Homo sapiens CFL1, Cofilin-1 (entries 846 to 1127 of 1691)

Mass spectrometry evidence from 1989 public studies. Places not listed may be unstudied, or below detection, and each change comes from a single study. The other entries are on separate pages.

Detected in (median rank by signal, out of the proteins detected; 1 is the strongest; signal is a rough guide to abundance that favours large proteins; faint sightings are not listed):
- liver spheroids — rank 290 of 3700 (2 studies, 220 to 350)
- jejunum — rank 61 of 160 (1 study)
- anus — rank 240 of 2600 (1 study)
- cultured adipocytes — rank 370 of 6000 (1 study)
- heart left ventricle — rank 300 of 4000 (4 studies, 240 to 430)
- N/TERT-1 keratinocytes — rank 400 of 6900 (1 study)
- skull — rank 320 of 4200 (2 studies, 120 to 520)
- motor cortex — rank 280 of 3000 (1 study)
- breast milk — rank 84 of 270 (2 studies, 48 to 120)
- endometrial organoids — rank 170 of 1100 (1 study)
- HFF cells infected with parasites (Toxoplasma gondii with Homo sapiens) — rank 320 of 4000 (1 study)
- adrenal gland — rank 410 of 6300 (3 studies, 130 to 510)
- endothelial cells — rank 270 of 2700 (2 studies, 250 to 290)
- outer annulus fibrosus — rank 200 of 1500 (1 study)
- low-grade serous ovarian cancer cells — rank 310 of 3400 (1 study)
- SW1710 cells — rank 270 of 2500 (1 study)
- lens — rank 160 of 880 (2 studies, 130 to 190)
- fibroblasts (Homo sapiens with Human betaherpesvirus 5) — rank 450 of 6900 (1 study)
- peripheral nerve — rank 120 of 450 (1 study)
- heart — rank 320 of 3500 (4 studies, 110 to 380)
- kidney perfusate — rank 97 of 310 (1 study)
- uterosacral ligament — rank 160 of 870 (1 study)
- MO3.13 cells — rank 240 of 1800 (4 studies, 48 to 810)
- trophoblast stem cells — rank 360 of 4400 (1 study)
- ventricular zone — rank 280 of 2600 (1 study)
- nasopharyngeal swab (Homo sapiens with Severe acute respiratory syndrome coronavirus 2) — rank 57 of 100 (1 study)
- skull bone marrow — rank 380 of 4300 (1 study)
- platelet-rich fibrin — rank 78 of 180 (1 study)
- dental plaque (microbial community with Homo sapiens) — rank 290 of 2500 (1 study)
- VM-Cub-1 cells — rank 290 of 2400 (1 study)
- ACH-3P cells — rank 300 of 2600 (1 study)
- vagina (microbial community with Homo sapiens) — rank 140 of 520 (1 study)
- interventricular septum — rank 440 of 5400 (1 study)
- SNU-423 cells — rank 480 of 6600 (1 study)
- giant cell tumor of bone cells — rank 500 of 7000 (1 study)
- thyroid — rank 270 of 1900 (3 studies, 88 to 440)
- vertebral bone — rank 110 of 360 (1 study)
- olfactory bulb — rank 330 of 3000 (2 studies, 54 to 610)
- intracellular in epithelial cells (Pseudomonas aeruginosa with Homo sapiens) — rank 400 of 4200 (1 study)
- saliva — rank 140 of 520 (11 studies, middle half 110 to 160)
- surgical drain fluid — rank 260 of 1700 (1 study)
- CA1 region of hippocampus — rank 470 of 5300 (1 study)
- OCI-Ly1 cells — rank 580 of 7900 (1 study)
- Huh7 cells (Homo sapiens with MERS coronavirus) — rank 550 of 6900 (1 study)
- osteosarcoma cells — rank 560 of 7100 (1 study)
- peritoneum — rank 120 of 320 (1 study)
- glioblastoma stem cells — rank 370 of 2900 (2 studies, 82 to 660)
- lung fibroblasts on scaffold — rank 140 of 390 (1 study)
- skeletal muscle interstitial fluid — rank 140 of 380 (1 study)
- cervical squamous cell carcinoma cells — rank 570 of 6300 (1 study)
- cartilage — rank 190 of 620 (1 study)
- amniotic fluid cells — rank 310 of 1800 (3 studies, 40 to 540)
- seminal vesicle — rank 320 of 1800 (1 study)
- follicular fluid — rank 240 of 980 (1 study)
- hair shaft — rank 160 of 440 (2 studies)
- prostate tumor orthograft (Homo sapiens with Mus musculus) — rank 420 of 3000 (1 study)
- umbilical artery — rank 170 of 500 (1 study)
- wound fluid — rank 220 of 750 (1 study)
- hepatocytes — rank 480 of 3500 (7 studies, 260 to 700)
- myospheres — rank 400 of 2500 (1 study)
- mammary gland — rank 250 of 950 (1 study)
- muscle-tendon tissue — rank 450 of 3000 (1 study)
- urine — rank 330 of 1500 (9 studies, middle half 300 to 690)
- brain parenchyma — rank 200 of 570 (1 study)
- mitral valve — rank 370 of 1900 (2 studies, 180 to 550)
- iPSC-derived cardioids — rank 580 of 4600 (1 study)
- left atrial appendage — rank 400 of 2200 (1 study)
- testis — rank 540 of 3900 (2 studies, 390 to 680)
- metastatic tumor — rank 390 of 2100 (1 study)
- skeletal muscle fibers — rank 400 of 2200 (7 studies, 220 to 1500)
- soleus muscle — rank 590 of 4700 (2 studies, 560 to 620)
- Hep3B2.1-7 cells — rank 710 of 6600 (1 study)
- skeletal muscle — rank 420 of 2100 (17 studies, middle half 260 to 600)
- naive pluripotent stem cells — rank 610 of 4300 (1 study)
- trigeminal ganglion — rank 450 of 2300 (1 study)
- sweat — rank 290 of 920 (2 studies, 280 to 290)
- Purkinje cells — rank 550 of 3400 (1 study)
- NP/inner annulus fibrosus — rank 300 of 990 (1 study)
- myocardium — rank 510 of 2800 (1 study)
- chorionic villi — rank 320 of 1100 (2 studies, 240 to 410)
- brain capillary — rank 200 of 390 (1 study)
- articular cartilage — rank 250 of 630 (3 studies, 210 to 340)
- cerebral thrombus — rank 240 of 530 (1 study)
- synovial fluid — rank 210 of 400 (2 studies, 150 to 260)
- appendix — rank 470 of 2000 (1 study)
- medulloblastoma — rank 920 of 7700 (2 studies, 86 to 1800)
- type 2 skeletal muscle fibers — rank 460 of 1900 (1 study)
- inner annulus fibrosus — rank 340 of 970 (1 study)
- infected red blood cells (Plasmodium falciparum with Homo sapiens) — rank 490 of 1900 (1 study)
- tubulointerstitium — rank 410 of 1300 (1 study)
- vertebral bone marrow — rank 320 of 760 (1 study)
- blood plasma — rank 260 of 470 (20 studies, middle half 210 to 330)
- cerebral arteries — rank 260 of 430 (1 study)
- blood serum — rank 300 of 520 (7 studies, 96 to 360)
- type 1 skeletal muscle fibers — rank 580 of 1900 (1 study)
- HBLAK cells — rank 670 of 2400 (1 study)
- occipital artery — rank 920 of 4200 (1 study)
- D283 Med cells — rank 1400 of 9600 (1 study)
- aqueous humor — rank 390 of 740 (6 studies, 270 to 480)
- decidua — rank 630 of 1900 (1 study)
- nucleus pulposus — rank 420 of 830 (1 study)
- cerebrospinal fluid — rank 460 of 930 (12 studies, middle half 340 to 540)
- bone marrow-derived mesenchymal stromal cells — rank 430 of 650 (1 study)
- feces (microbial community with Homo sapiens) — rank 750 of 1600 (1 study)
- SCC13 cells — rank 1300 of 4400 (1 study)
- medulloblastoma tumor — rank 1800 of 8300 (1 study)
- urothelial tumor cells — rank 1200 of 3700 (1 study)
- urothelial tumoroids — rank 1200 of 3800 (1 study)
- temporal artery — rank 1300 of 4200 (1 study)
- CHP-212 cells — rank 1100 of 1900 (1 study)
- entorhinal cortex — rank 1800 of 4800 (1 study)
- premotor cortex — rank 2000 of 3700 (1 study)
- mammary xenograft tumor (Homo sapiens with Mus musculus) — rank 4200 of 8100 (1 study)

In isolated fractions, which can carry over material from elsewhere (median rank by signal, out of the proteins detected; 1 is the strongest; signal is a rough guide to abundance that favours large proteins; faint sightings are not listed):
- iPSC-derived motor neurons, synaptosomes — rank 2 of 3300 (1 study)
- endothelial cell-pericyte junctions, cell-cell junctions — rank 1 of 630 (1 study)
- HUVEC, extracellular vesicles (Homo sapiens with Zika virus) — rank 2 of 660 (1 study)
- U2OS cells, mitochondrial membranes — rank 6 of 3600 (1 study)
- NLF cells, plasma membrane — rank 7 of 4300 (1 study)
- THP-1 cells, culture medium — rank 5 of 2000 (1 study)
- NB-EBC1 cells, plasma membrane — rank 9 of 5000 (1 study)
- NBL-S cells, plasma membrane — rank 9 of 4800 (1 study)
- SH-SY5Y cells, plasma membrane — rank 10 of 4600 (1 study)
- NGP cells, plasma membrane — rank 12 of 5500 (1 study)
- U2OS cells, mitochondria-enriched membranes — rank 11 of 3900 (1 study)
- foreskin fibroblasts, cytoplasm — rank 14 of 5900 (1 study)
- breast cancer cell lines, culture medium — rank 7 of 1500 (1 study)
- BEAS-2B cells, cytoplasm — rank 13 of 3800 (1 study)
- activated naive B cells, cytoplasm — rank 5 of 560 (1 study)
- OE21 cells, culture medium — rank 8 of 1200 (1 study)
- MDA-MB-231 cells, cytosol — rank 15 of 4200 (1 study)
- prostate cancer cells, culture medium — rank 14 of 3600 (2 studies, 12 to 17)
- MDS-L cells, nucleus — rank 12 of 2400 (1 study)
- pancreatic ductal adenocarcinoma cells, secretome — rank 14 of 3100 (1 study)
- fibroblasts, mitochondria-enriched membranes — rank 14 of 3100 (1 study)
- iPSC-derived astrocytes, extracellular vesicles — rank 16 of 3600 (1 study)
- brain microvascular endothelial cells, culture medium — rank 11 of 1700 (1 study)
- IMR-5 cells, plasma membrane — rank 18 of 4500 (1 study)
- LS1034 cells, culture medium — rank 22 of 5700 (1 study)
- MDA-MB-231 cells, membranes — rank 20 of 4300 (1 study)
- neuroblastoma tumoroids, culture medium — rank 11 of 1200 (1 study)
- SK-N-BE(2)-C cells, plasma membrane — rank 23 of 4900 (1 study)
- HEK293F cells, cytoplasm — rank 25 of 5700 (1 study)
- engineered vascular tissue, soluble extract — rank 30 of 8100 (1 study)
- 16HBE14o- cells, microvesicles — rank 21 of 3800 (1 study)
- iPSC-derived astrocytes, extracellular vesicles (Homo sapiens with JC polyomavirus) — rank 22 of 3600 (1 study)
- MEG-01 cells, secretome — rank 18 of 2300 (1 study)
- KG-1a cells, SMA-resistant membranes — rank 20 of 2700 (1 study)
- H1299 cells, extracellular vesicles — rank 10 of 640 (1 study)
- MIA PaCa-2 cells, culture medium — rank 20 of 2500 (3 studies, 13 to 180)
- trophectoderm stem cells, extracellular vesicles — rank 19 of 2300 (1 study)
- 16HBE14o- cells, microvesicles (Homo sapiens with Mycobacteroides abscessus) — rank 27 of 4500 (1 study)
- regulatory T cells, extracellular vesicles — rank 12 of 840 (1 study)
- neuroblastoma xenograft, plasma membrane — rank 27 of 4300 (1 study)
- MOLM-14 cells, extracellular vesicles — rank 22 of 2800 (1 study)
- U937 cells, culture medium — rank 19 of 2100 (1 study)
- spinal microtissues, culture medium — rank 12 of 830 (1 study)
- circulating angiogenic cells, culture medium — rank 14 of 1100 (1 study)
- HIPEC cells, extracellular vesicles — rank 20 of 2200 (1 study)
- fibroblasts, cytosol — rank 34 of 6100 (1 study)
- cancer-associated myofibroblasts, culture medium — rank 14 of 1000 (1 study)
- CD4+ T cells, extracellular vesicles — rank 14 of 1000 (1 study)
- LoVo cells, culture medium — rank 21 of 2100 (1 study)
- CD8+ T cells, extracellular vesicles — rank 11 of 580 (1 study)
- fetal cortex cerebroids, cellular CHAPS-soluble fraction — rank 24 of 2700 (1 study)
- OMM2.5 cells, extracellular vesicles — rank 19 of 1600 (1 study)
- fibroblasts, cytosol (Homo sapiens with Murine respirovirus) — rank 37 of 5900 (1 study)
- C91/PL cells, virions (Homo sapiens with Human T-lymphotropic virus 1) — rank 22 of 2100 (1 study)
- 3D bone model, culture medium — rank 23 of 2300 (1 study)
- KE-37 cells, centrosomes — rank 27 of 3000 (1 study)
- monocyte-derived macrophages, culture medium — rank 15 of 930 (1 study)
- NCI-H2081 cells, culture medium — rank 19 of 1400 (1 study)
- HIPEC cells, extracellular vesicles (Homo sapiens with Human betaherpesvirus 5) — rank 24 of 2300 (1 study)
- LAPC-4 cells, extracellular vesicles — rank 38 of 5600 (1 study)
- HT-29 cells, extracellular vesicles — rank 25 of 2300 (1 study)
- engineered vascular tissue, ECM-enriched extract (guanidine) — rank 46 of 7800 (1 study)
- HEK293F cells, cytosol — rank 28 of 2900 (1 study)
- apoptotic bodies, extracellular vesicles — rank 26 of 2200 (1 study)
- iPSC-derived astrocytes, culture medium — rank 31 of 3100 (1 study)
- MCF7 cells, cytosol — rank 16 of 810 (1 study)
- PLB-985 cells, extracellular vesicles (Homo sapiens with Aspergillus fumigatus) — rank 22 of 1500 (1 study)
- A3.01 cells, extracellular vesicles — rank 16 of 770 (1 study)
- fetal cortex cerebroids, soluble ECM fraction — rank 31 of 2800 (1 study)
- PLB-985 cells, extracellular vesicles — rank 23 of 1500 (1 study)
- HD-MB03 cells, nucleus — rank 28 of 2200 (1 study)
- pancreatic cancer cell lines, cell surface — rank 36 of 3600 (1 study)
- seminal plasma, extracellular vesicles — rank 29 of 2200 (1 study)
- umbilical vein endothelial cells, mitochondria (Homo sapiens with Acinetobacter baumannii) — rank 31 of 2600 (1 study)
- platelets, secretome — rank 27 of 1900 (1 study)
- SW480 cells, culture medium — rank 38 of 3700 (2 studies, 36 to 39)
- BxPC-3 cells, extracellular vesicles — rank 38 of 3600 (2 studies, 24 to 51)
- induced pluripotent stem cells, culture medium — rank 25 of 1600 (1 study)
- COLO 205 cells, culture medium — rank 30 of 2200 (1 study)
- HT-29 cells, culture medium — rank 30 of 2200 (1 study)
- granulosa cells, culture medium — rank 6 of 85 (1 study)
- HCT116 cells, culture medium — rank 32 of 2400 (2 studies, 30 to 34)
- pancreatic stellate cells, culture medium — rank 30 of 2100 (1 study)
- umbilical vein endothelial cells, culture medium — rank 6 of 98 (2 studies, 6 to 7)
- THP-1 macrophages, culture medium — rank 21 of 970 (3 studies, 3 to 38)
- WI-26 fibroblasts, culture medium — rank 31 of 2000 (1 study)
- HUVEC, culture medium — rank 40 of 3100 (1 study)
- MCF-12F cells, mitochondria — rank 33 of 2100 (1 study)
- hippocampus, lysis buffer extract — rank 48 of 4300 (1 study)
- foreskin fibroblasts, nucleus — rank 49 of 4500 (1 study)
- brain, extracellular matrix — rank 26 of 1200 (1 study)
- HEK293 cells, nucleoplasm — rank 46 of 3700 (2 studies, 43 to 50)
- umbilical vein endothelial cells, mitochondria — rank 42 of 2900 (1 study)
- natural killer cells, extracellular vesicles — rank 21 of 700 (1 study)
- neutrophils, cytosol — rank 25 of 980 (2 studies, 13 to 37)
- brain, sarkosyl-insoluble fraction — rank 40 of 2500 (1 study)
- umbilical cord mesenchymal stem cells, extracellular vesicles — rank 9 of 120 (1 study)
- HCT116 cells, extracellular vesicles — rank 35 of 1800 (1 study)
- Expi293F cells, extracellular vesicles — rank 44 of 2900 (1 study)
- naive pluripotent stem cells, chromatin — rank 62 of 5600 (1 study)
- appendix, lysosome-enriched fraction — rank 39 of 2100 (1 study)
- CD138+ myeloma plasma cells, cell surface — rank 16 of 330 (1 study)
- platelets, extracellular vesicles — rank 21 of 570 (2 studies, 15 to 27)
- virions (Zaire ebolavirus with Homo sapiens) — rank 51 of 3300 (1 study)
- HNSCC cell lines, culture medium — rank 49 of 3000 (1 study)
- brain microvascular endothelial cells, extracellular vesicles — rank 36 of 1500 (3 studies, 32 to 180)
- HepG2 cells, culture medium — rank 31 of 1100 (1 study)
- MHCC97L cells, culture medium — rank 31 of 1100 (1 study)
- BEAS-2B cells, nucleus — rank 56 of 3600 (1 study)
- C-33 A cells, cytoplasm — rank 45 of 2300 (1 study)
- LoVo cells, extracellular vesicles — rank 42 of 2000 (1 study)
- RKO cells, culture medium — rank 45 of 2200 (1 study)
- cerebral cortex, synaptosomes — rank 28 of 840 (1 study)
- MDA-MB-231 cells, culture medium — rank 48 of 2300 (4 studies, 5 to 120)
- HCC4006 cells, culture medium — rank 29 of 850 (1 study)
- A431 cells, culture medium — rank 34 of 1100 (1 study)
- glioblastoma cells, culture medium — rank 50 of 2300 (2 studies, 35 to 64)
- HUVEC, extracellular matrix deposit — rank 43 of 1700 (1 study)
- LN-308 cells, culture medium — rank 34 of 1100 (1 study)
- placental mesenchymal stromal cells, extracellular vesicles — rank 31 of 880 (1 study)
- DOK cells, migrasomes — rank 50 of 2300 (1 study)
- SiHa cells, cytoplasm — rank 50 of 2200 (1 study)
- SU-DHL-5 cells, chromatin — rank 64 of 3400 (1 study)
- wound fluid, peptide fraction (<30 kDa filtrate) — rank 32 of 840 (1 study)
- activated naive B cells, organelles — rank 24 of 470 (1 study)
- PANC-1 cells, extracellular vesicles — rank 56 of 2500 (1 study)
- pancreatic cancer cell lines, culture medium — rank 60 of 2900 (2 studies, 16 to 100)
- hippocampus, RIPA buffer extract — rank 72 of 4200 (1 study)
- HepaRG cells, culture medium — rank 29 of 640 (1 study)
- frontal cortex, aggregate-depleted supernatant — rank 45 of 1500 (1 study)
- cerebral organoids, extracellular vesicles — rank 41 of 1300 (1 study)
- kidney organoids, cellular fraction — rank 75 of 4100 (1 study)
- CD4+ T cells, cell surface — rank 24 of 420 (1 study)
- frontal cortex, high-speed pellet — rank 39 of 1100 (1 study)
- Caco-2 cells, culture medium — rank 55 of 2100 (2 studies, 36 to 74)
- HCC4011 cells, culture medium — rank 36 of 850 (1 study)
- KM12L4a cells, culture medium — rank 65 of 2700 (1 study)
- OVCAR-8 cells, cell surface — rank 45 of 1300 (1 study)
- pancreatic cells, culture medium — rank 24 of 370 (1 study)
- BLaER1 cells, chromatin — rank 88 of 4800 (1 study)
- lung cancer cell lines, culture medium — rank 83 of 4100 (1 study)
- SK-MEL-147 cells, extracellular vesicles — rank 29 of 500 (1 study)
- glioma cells, extracellular vesicles — rank 41 of 980 (1 study)
- adipose-derived mesenchymal stromal cells, culture medium — rank 80 of 3700 (2 studies, 71 to 90)
- HEK293F cells, microsomes — rank 79 of 3500 (1 study)
- vascular smooth muscle cells, extracellular vesicles — rank 65 of 2300 (2 studies, 43 to 87)
- T47D cells, mitochondria — rank 62 of 2100 (1 study)
- JEG-3 cells, extracellular vesicles (Homo sapiens with Zika virus) — rank 55 of 1600 (1 study)
- MIA PaCa-2 cells, soluble fraction — rank 61 of 2000 (1 study)
- MCF7 cells, membrane and organelle fraction — rank 59 of 1800 (1 study)
- brain, total lysate — rank 46 of 1100 (1 study)
- white matter, extracellular vesicles — rank 83 of 3500 (1 study)
- MDA-MB-231 cells, nucleus — rank 96 of 4600 (1 study)
- JEG-3 cells, extracellular vesicles — rank 57 of 1600 (1 study)
- HS-5 cells, culture medium — rank 62 of 1900 (1 study)
- kidney organoids, extracellular matrix — rank 85 of 3500 (1 study)
- iPSC-derived cardiomyocytes, culture medium — rank 56 of 1500 (1 study)
- brain white matter, myelin — rank 98 of 4600 (1 study)
- K562 cells, NP-40-soluble fraction — rank 110 of 5400 (1 study)
- MDA-MB-231 cells, mitochondria — rank 67 of 2100 (1 study)
- MDA-MB-231 cells, extracellular vesicles — rank 56 of 1500 (8 studies, middle half 37 to 77)
- cerebral cortex, synaptoneurosomes — rank 110 of 5400 (1 study)
- virions (Human betaherpesvirus 5 with Homo sapiens) — rank 72 of 2300 (2 studies, 42 to 100)
- ARPE-19 cells, extracellular vesicles — rank 62 of 1700 (1 study)
- BxPC-3 cells, extracellular vesicles (Homo sapiens with Rattus norvegicus) — rank 47 of 960 (1 study)
- 16HBE14o- cells, extracellular vesicles — rank 44 of 830 (1 study)
- mesenchymal progenitors, culture medium — rank 21 of 190 (1 study)
- monocyte-derived macrophages, cell surface — rank 46 of 890 (1 study)
- Huh7 cells, culture medium — rank 58 of 1400 (1 study)